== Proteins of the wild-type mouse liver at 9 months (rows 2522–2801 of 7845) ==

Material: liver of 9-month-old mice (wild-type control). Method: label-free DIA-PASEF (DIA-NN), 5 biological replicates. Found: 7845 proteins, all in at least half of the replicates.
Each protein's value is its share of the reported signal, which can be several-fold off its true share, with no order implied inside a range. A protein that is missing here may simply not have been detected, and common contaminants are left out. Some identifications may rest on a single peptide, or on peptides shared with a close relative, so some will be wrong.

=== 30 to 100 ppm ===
Abcd1 (ATP-binding cassette sub-family D member 1); Abcf3 (ATP-binding cassette sub-family F member 3); Abhd3 (Phospholipase ABHD3); Acp2 (Lysosomal acid phosphatase); Acss1 (Acetyl-coenzyme A synthetase 2-like, mitochondrial); Ada (Adenosine deaminase); Agrn (Agrin); Aip (AH receptor-interacting protein); Akap13 (A-kinase anchor protein 13); Amy2a5 (Pancreatic alpha-amylase 2a5); Ap1s1 (AP-1 complex subunit sigma-1A); Ap3m1 (AP-3 complex subunit mu-1); Ap5s1 (Adaptor-related protein 5 complex, sigma 1 subunit); Apaf1 (Apoptotic protease-activating factor 1); Appl1 (DCC-interacting protein 13-alpha); Arap1 (Arf-GAP with Rho-GAP domain, ANK repeat and PH domain-containing protein 1); Arhgdib (Rho GDP-dissociation inhibitor 2).
Atp6v1e1 (V-type proton ATPase subunit E 1); Atp6v1h (V-type proton ATPase subunit H); Atxn10 (Ataxin-10); Baz1b (Tyrosine-protein kinase BAZ1B); Bcl6 (B-cell lymphoma 6 protein homolog); Bzw2 (eIF5-mimic protein 1); C1s1 (Complement C1s-1 subcomponent); Cars2 (Probable cysteine--tRNA ligase, mitochondrial); Ccdc141 (Coiled-coil domain-containing protein 141); Ccdc93 (Coiled-coil domain-containing protein 93); Cd81 (CD81 antigen); Cdh13 (Cadherin-13); Cideb (Lipid transferase CIDEB); Clcc1 (Chloride channel CLIC-like protein 1); Cldn3 (Claudin-3); Col4a1 (Collagen alpha-1(IV) chain); Col6a5 (Collagen alpha-5(VI) chain).
Commd2 (COMM domain-containing protein 2); Csnk1a1 (Casein kinase I isoform alpha); Cul4b (Cullin-4B); Ddx42 (ATP-dependent RNA helicase DDX42); Dennd10 (DENN domain-containing protein 10); Dennd4c (DENN domain-containing protein 4C); Derl2 (Derlin-2); Dhx36 (ATP-dependent DNA/RNA helicase DHX36); Dnajc2 (DnaJ homolog subfamily C member 2); Dnajc7 (DnaJ homolog subfamily C member 7); Dsc2 (Desmocollin-2); Eif4g3 (Eukaryotic translation initiation factor 4 gamma 3); Elac2 (Zinc phosphodiesterase ELAC protein 2); Epn1 (Epsin-1); Ezr (Ezrin); Fads6 (Fatty acid desaturase 6); Fbn1 (Fibrillin-1).
Fbxo3 (F-box only protein 3); Fcsk (L-fucose kinase); Fezf2 (Fez family zinc finger protein 2); Flot2 (Flotillin-2); Fmo2 (Dimethylaniline monooxygenase [N-oxide-forming] 2); Gbp9 (cDNA sequence BC057170); Gch1 (GTP cyclohydrolase 1); Gga1 (ADP-ribosylation factor-binding protein GGA1); Ghitm (Growth hormone-inducible transmembrane protein); Glg1 (Golgi apparatus protein 1); Gm12258 (Predicted gene 12258); Golga2 (Golgin subfamily A member 2); Grb7 (Growth factor receptor-bound protein 7); Gripap1 (GRIP1-associated protein 1); Gucy1b1 (Guanylate cyclase soluble subunit beta-1); Hbs1l (HBS1-like protein); Hgh1 (Protein HGH1 homolog).
Hip1r (Huntingtin-interacting protein 1-related protein); Hnrnpdl (Heterogeneous nuclear ribonucleoprotein D-like); Htt (Huntingtin); Icam1 (Intercellular adhesion molecule 1); Inpp1 (Inositol polyphosphate 1-phosphatase); Irf2bp2 (Interferon regulatory factor 2-binding protein 2); Iscu (Iron-sulfur cluster assembly enzyme ISCU); Itpr2 (Inositol 1,4,5-trisphosphate-gated calcium channel ITPR2); Kank2 (KN motif and ankyrin repeat domain-containing protein 2); Kctd12 (BTB/POZ domain-containing protein KCTD12); Kdm1a (Lysine-specific histone demethylase 1A); Kpna3 (Importin subunit alpha-4); Kpna4 (Importin subunit alpha-3); Krt19 (Keratin, type I cytoskeletal 19); Larp4 (La-related protein 4); Lcat (Phosphatidylcholine-sterol acyltransferase); Ldah (Lipid droplet-associated hydrolase).
Ltf (Lactotransferrin); Mbl1 (Mannose-binding protein A); Mcm3 (DNA replication licensing factor MCM3); Mgat1 (Alpha-1,3-mannosyl-glycoprotein 2-beta-N-acetylglucosaminyltransferase); Mki67 (Proliferation marker protein Ki-67); Mrpl15 (Large ribosomal subunit protein uL15m); Mrpl16 (Large ribosomal subunit protein uL16m); Mrpl3 (Large ribosomal subunit protein uL3m); Mrpl41 (Large ribosomal subunit protein mL41); Mrpl44 (Large ribosomal subunit protein mL44); Mrpl50 (Large ribosomal subunit protein mL50); Mrps10 (Small ribosomal subunit protein uS10m); Mrps35 (Small ribosomal subunit protein mS35); Msrb2 (Methionine-R-sulfoxide reductase B2, mitochondrial); Mtatp6 (ATP synthase F(0) complex subunit a); Mtmr10 (Myotubularin-related protein 10); Mtrex (Exosome RNA helicase MTR4).
Myh7 (Myosin-7); Ncstn (Nicastrin); Ndufaf4 (NADH dehydrogenase [ubiquinone] 1 alpha subcomplex assembly factor 4); Nmnat1 (Nicotinamide/nicotinic acid mononucleotide adenylyltransferase 1); Nolc1 (Nucleolar and coiled-body phosphoprotein 1); Nt5c2 (Cytosolic purine 5'-nucleotidase); Nudt16 (U8 snoRNA-decapping enzyme); Nudt2 (Bis(5'-nucleosyl)-tetraphosphatase [asymmetrical]); Nup153 (Nuclear pore complex protein Nup153); Nup214 (Nuclear pore complex protein Nup214); Nutf2 (Nuclear transport factor 2); Oasl1 (2'-5'-oligoadenylate synthase-like protein 1); Os9 (Protein OS-9); Pakap (PALM2-AKAP2 fusion protein); Palmd (Palmdelphin); Paqr9 (Membrane progesterone receptor epsilon); Pck2 (Phosphoenolpyruvate carboxykinase [GTP], mitochondrial).
Pdcd5 (Programmed cell death protein 5); Pik3r4 (Phosphoinositide 3-kinase regulatory subunit 4); Plcb3 (1-phosphatidylinositol 4,5-bisphosphate phosphodiesterase beta-3); Pld4 (5'-3' exonuclease PLD4); Plin4 (Perilipin-4); Pml (Protein PML); Polr2b (DNA-directed RNA polymerase II subunit RPB2); Ppfibp1 (Liprin-beta-1); Ppl (Periplakin); Ptk2b (Protein-tyrosine kinase 2-beta); Pxmp4 (Peroxisomal membrane protein 4); Q9CY06 (Globin domain-containing protein); Rai14 (Ankycorbin); Rap1gds1 (Rap1 GTPase-GDP dissociation stimulator 1); Rars2 (Probable arginine--tRNA ligase, mitochondrial); Rbm3 (RNA-binding protein 3); Rhot2 (Mitochondrial Rho GTPase 2).
Rsl1d1 (Ribosomal L1 domain-containing protein 1); S100a9 (Protein S100-A9); Scrib (Protein scribble homolog); Scyl2 (SCY1-like protein 2); Sel1l (Protein sel-1 homolog 1); Serpina6 (Corticosteroid-binding globulin); Sh3glb1 (Endophilin-B1); Shfl (Shiftless antiviral inhibitor of ribosomal frameshifting protein homolog); Shtn1 (Shootin-1); Skic2 (Superkiller complex protein 2); Slc25a16 (Solute carrier family 25 member 16); Slc25a45 (Solute carrier family 25 member 45); Slc27a4 (Long-chain fatty acid transport protein 4); Slc35d1 (Nucleotide sugar transporter SLC35D1); Slc67a1 (Solute carrier family 22 member 18); Smc4 (Structural maintenance of chromosomes protein 4); Sorbs3 (Vinexin).
Spg21 (Maspardin); Srsf6 (Serine/arginine-rich splicing factor 6); Stab2 (Stabilin-2); Stau1 (Double-stranded RNA-binding protein Staufen homolog 1); Stk24 (Serine/threonine-protein kinase 24); Stk4 (Serine/threonine-protein kinase 4); Stub1 (E3 ubiquitin-protein ligase CHIP); Tars3 (Threonine--tRNA ligase 2, cytoplasmic); Tfr2 (Transferrin receptor protein 2); Tfrc (Transferrin receptor protein 1); Tgfbi (Transforming growth factor-beta-induced protein ig-h3); Tial1 (Nucleolysin TIAR); Timm8b (Mitochondrial import inner membrane translocase subunit Tim8 B); Tmem19 (Transmembrane protein 19); Tomm34 (Mitochondrial import receptor subunit TOM34); Tpk1 (Thiamine pyrophosphokinase 1); Trappc11 (Trafficking protein particle complex subunit 11).
Trmt44 (Probable tRNA (uracil-O(2)-)-methyltransferase); Tsfm (Elongation factor Ts, mitochondrial); Tut7 (Terminal uridylyltransferase 7); Txn2 (Thioredoxin, mitochondrial); Uba7 (Ubiquitin-like modifier-activating enzyme 7); Ube2l6 (Ubiquitin/ISG15-conjugating enzyme E2 L6); Ugt1a6 (UDP-glucuronosyltransferase 1A6); Usp19 (Ubiquitin carboxyl-terminal hydrolase 19); Vmp1 (Vacuole membrane protein 1); Vps45 (Vacuolar protein sorting-associated protein 45); Vti1b (Vesicle transport through interaction with t-SNAREs homolog 1B); Wasf2 (Actin-binding protein WASF2); Wnk1 (Serine/threonine-protein kinase WNK1); Znfx1 (NFX1-type zinc finger-containing protein 1); Zpr1 (Zinc finger protein ZPR1).

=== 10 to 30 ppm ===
Aars2 (Alanine--tRNA ligase, mitochondrial); Acot9 (Acyl-coenzyme A thioesterase 9, mitochondrial); Adam10 (Disintegrin and metalloproteinase domain-containing protein 10); Add3 (Gamma-adducin); Afg1l (AFG1-like ATPase); Aga (N(4)-(beta-N-acetylglucosaminyl)-L-asparaginase); Ank3 (Ankyrin-3); Arhgap10 (Rho GTPase-activating protein 10).
Arhgap17 (Rho GTPase-activating protein 17); Arhgef7 (Rho guanine nucleotide exchange factor 7); Arl6ip1 (ADP-ribosylation factor-like protein 6-interacting protein 1); Asns (Asparagine synthetase [glutamine-hydrolyzing]); Cfhr4 (EG214403 protein); Coa7 (Cytochrome c oxidase assembly factor 7); Commd9 (COMM domain-containing protein 9); Cops7a (COP9 signalosome complex subunit 7a).
Cpsf1 (Cleavage and polyadenylation specificity factor subunit 1); Dhodh (Dihydroorotate dehydrogenase (quinone), mitochondrial); Dis3 (Exosome complex exonuclease RRP44); Dnajb4 (DnaJ homolog subfamily B member 4); Emc4 (ER membrane protein complex subunit 4); Emc7 (Endoplasmic reticulum membrane protein complex subunit 7); Epb42 (Protein 4.2); Exoc2 (Exocyst complex component 2).
Fhit (Bis(5'-adenosyl)-triphosphatase); Fis1 (Mitochondrial fission 1 protein); Gatd1 (Glutamine amidotransferase-like class 1 domain-containing protein 1); Gigyf2 (GRB10-interacting GYF protein 2); Glyr1 (Cytokine-like nuclear factor N-PAC); Gnl1 (Guanine nucleotide-binding protein-like 1); Golga3 (Golgin subfamily A member 3); Grsf1 (G-rich sequence factor 1).
Guk1 (Guanylate kinase); Hccs (Holocytochrome c-type synthase); Hdgfl2 (Hepatoma-derived growth factor-related protein 2); Hmox1 (Heme oxygenase 1); Hspa12b (Heat shock 70 kDa protein 12B); Insr (Insulin receptor); Itsn2 (Intersectin-2); Jchain (Immunoglobulin J chain).
Kif1b (Kinesin-like protein KIF1B); Lamb1 (Laminin subunit beta-1); Lrrfip1 (Leucine-rich repeat flightless-interacting protein 1); Map2k1 (Dual specificity mitogen-activated protein kinase kinase 1); Mob1b/Mob1a (MOB kinase activator 1B); Mrpl19 (Large ribosomal subunit protein bL19m); Mrpl40 (Large ribosomal subunit protein mL40); Mrrf (Ribosome-recycling factor, mitochondrial).
Mtm1 (Myotubularin); Mvk (Mevalonate kinase); Napg (Gamma-soluble NSF attachment protein); Nars2 (Asparaginyl-tRNA synthetase); Ndufaf7 (Protein arginine methyltransferase NDUFAF7, mitochondrial); Necap1 (Adaptin ear-binding coat-associated protein 1); Niban1 (Protein Niban 1); Nudt5 (ADP-sugar pyrophosphatase).
Pafah1b2 (Platelet-activating factor acetylhydrolase IB subunit alpha2); Pef1 (Peflin); Pgghg (Protein-glucosylgalactosylhydroxylysine glucosidase); Phkg2 (Phosphorylase b kinase gamma catalytic chain, liver/testis isoform); Phpt1 (14 kDa phosphohistidine phosphatase); Pin4 (Peptidyl-prolyl cis-trans isomerase NIMA-interacting 4); Plekho2 (Pleckstrin homology domain-containing family O member 2); Pmvk (Phosphomevalonate kinase).
Ppp1r12c (Protein phosphatase 1 regulatory subunit 12C); Ppp6c (Serine/threonine-protein phosphatase 6 catalytic subunit); Pqbp1 (Polyglutamine-binding protein 1); Prpf4 (U4/U6 small nuclear ribonucleoprotein Prp4); Psmf1 (Proteasome inhibitor PI31 subunit); Pum1 (Pumilio homolog 1); Pxn (Paxillin); Q3U452 (ATP synthase subunit alpha).
Relch (RAB11-binding protein RELCH); Ripk1 (Receptor-interacting serine/threonine-protein kinase 1); Rnf123 (E3 ubiquitin-protein ligase RNF123); Rpe (Ribulose-phosphate 3-epimerase); Rragc (Ras-related GTP-binding protein C); Snap29 (Synaptosomal-associated protein 29); Sntb2 (Beta-2-syntrophin); Snw1 (SNW domain-containing protein 1).
Snx27 (Sorting nexin-27); Stx4 (Syntaxin-4); Sugct (Succinyl-CoA:glutarate CoA-transferase); Sumo1 (Small ubiquitin-related modifier 1); Sumo2 (Small ubiquitin-related modifier 2); Tapt1 (Transmembrane anterior posterior transformation protein 1); Tbc1d9b (TBC1 domain family member 9B); Tcf25 (Ribosome quality control complex subunit TCF25).
Tcof1 (Treacle protein); Vps16 (Vacuolar protein sorting-associated protein 16 homolog); Vwf (von Willebrand factor); Washc2 (WASH complex subunit 2); Wrnip1 (ATPase WRNIP1); Zfyve1 (Zinc finger FYVE domain-containing protein 1); Zmynd8 (Zinc finger, MYND-type containing 8).